Title: WIZ zinc finger (Wiz), Rattus norvegicus

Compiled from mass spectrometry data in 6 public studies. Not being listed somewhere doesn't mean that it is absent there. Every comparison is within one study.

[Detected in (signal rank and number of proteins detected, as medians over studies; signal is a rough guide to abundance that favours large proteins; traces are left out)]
heart primordium	#1700 of 7200 (1 study)
primitive heart tube	#2200 of 7100 (1 study)
R28 cells	#2600 of 4200 (1 study)
INS-1E cells	#4400 of 10000 (1 study)
cultured neuronal cells	#3600 of 6300 (1 study)
bone marrow mesenchymal stromal cells	#4900 of 7300 (1 study)

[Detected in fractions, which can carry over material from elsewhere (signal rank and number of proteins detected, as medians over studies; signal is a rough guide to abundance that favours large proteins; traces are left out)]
INS-1E cells, nucleus	#2000 of 9300 (1 study)

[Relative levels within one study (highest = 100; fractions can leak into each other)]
fractions of INS-1E cells: nucleus 100, membranes 44, whole 25

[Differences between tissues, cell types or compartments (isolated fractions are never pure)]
nucleus vs total lysate [Rattus norvegicus INS-1E cells]: 3.8x higher (n=3)

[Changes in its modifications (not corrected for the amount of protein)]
S321 phosphorylation (D3ZQQ2): DNP vs untreated [differentiated rat L6 myotubes]: 3x lower (n=4)
S323 phosphorylation (D3ZQQ2): DNP vs untreated [differentiated rat L6 myotubes]: 1.8x lower (n=4)
S323 phosphorylation (D3ZQQ2): aripiprazole vs untreated [differentiated rat L6 myotubes]: 2.2x lower (n=4)
S323 phosphorylation (D3ZQQ2): hyperosmotic stress vs untreated [differentiated rat L6 myotubes]: 4x higher (n=3)
S328 phosphorylation (D3ZQQ2): aripiprazole vs untreated [differentiated rat L6 myotubes]: 10x higher (n=4)
S328 phosphorylation (D3ZQQ2): AICAR and A-769662 vs untreated [differentiated rat L6 myotubes]: 17x higher (n=3)
S438 phosphorylation (D3ZQQ2): hyperosmotic stress vs untreated [differentiated rat L6 myotubes]: 3.7x higher (n=3)
S445 phosphorylation (D3ZQQ2): hyperosmotic stress vs untreated [differentiated rat L6 myotubes]: 2.1x higher (n=3)
T327 phosphorylation (D3ZQQ2): DNP vs untreated [differentiated rat L6 myotubes]: 2.5x lower (n=4)